**NUDT7, Nudix hydrolase 7 in Arabidopsis thaliana**

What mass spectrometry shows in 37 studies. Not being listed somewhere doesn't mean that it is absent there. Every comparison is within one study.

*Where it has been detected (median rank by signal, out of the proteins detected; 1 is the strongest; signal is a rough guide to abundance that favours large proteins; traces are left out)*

- leaf epidermis (Arabidopsis thaliana with Fusarium graminearum) [no. 1100 of 3600 (1 study)]
- root [no. 1500 of 5700 (6 studies, 1300 to 2500)]
- leaf [no. 1100 of 2900 (6 studies, 970 to 1800)]
- shoot [no. 1800 of 5200 (4 studies, 1000 to 2000)]
- leaf epidermis [no. 1700 of 3700 (1 study)]
- seedling [no. 2300 of 5100 (10 studies, middle half 2000 to 2700)]
- whole plant [no. 2200 of 4600 (5 studies, 1600 to 5500)]
- rosette [no. 2500 of 3800 (3 studies, 1200 to 2700)]
- cell suspension culture [no. 2800 of 4800 (1 study)]

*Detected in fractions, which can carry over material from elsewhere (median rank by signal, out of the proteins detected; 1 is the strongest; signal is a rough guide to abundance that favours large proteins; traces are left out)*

- hypocotyl, cytosol [no. 560 of 2900 (1 study)]

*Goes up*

- rosette leaves of Arabidopsis thaliana Col-0 plants; combined high light and chilling stress (72 h) vs control conditions, in Col-0: 2.7-fold (n=3)
- leaves of mature rosette of Arabidopsis thaliana; ciaf1-1 mutant vs wild type Col-0: 1.3-fold (n=2)
- leaves of 28-day-old Arabidopsis thaliana plants; pNHP1 line vs wild type: 2.4-fold (n=3)
- leaves of 28-day-old Arabidopsis thaliana plants; pNHP2 line vs wild type: 2.6-fold (n=3)
- rosettes of Arabidopsis thaliana Col-0 plants grown in 12 h light/12 h dark; lhy cca1 mutant vs wild type, both at 60 min twilight: 1.9-fold (n=4)
- seedlings of Arabidopsis thaliana Col-0; 150 mM NaCl for 2 days vs untreated, in Col-0: 1.8-fold (n=3)
- 12-day-old Arabidopsis thaliana seedlings; snap33-1 mutant vs wild type: 4-fold (n=3)
- whole Arabidopsis thaliana plants; var1-1 mutant vs wild type, under cold stress at 12 °C: quantified only in var1 cold (n=3)
- Arabidopsis thaliana Col-0 plants; carbon starvation vs control with carbon: 1.8-fold (n=4)
- Arabidopsis thaliana Col-0 plants; nitrogen starvation vs control with nitrogen: 1.5-fold (n=4)
- Arabidopsis thaliana plants; carbon starvation vs control with carbon, in atg5 knockout: 2.1-fold (n=4)
- Arabidopsis thaliana plants; nitrogen starvation vs control with nitrogen, in atg5 knockout: 2.1-fold (n=4); this study has 4 more such comparisons